# Danio rerio family with sequence similarity 162, member A (fam162a)

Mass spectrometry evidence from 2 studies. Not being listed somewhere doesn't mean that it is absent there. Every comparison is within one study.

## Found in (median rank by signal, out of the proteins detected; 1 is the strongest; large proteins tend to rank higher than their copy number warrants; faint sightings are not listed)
- ventricle; rank 700 of 5000 (1 study)
- atrium; rank 770 of 5300 (1 study)
- PAC2 cells; rank 2100 of 6400 (1 study)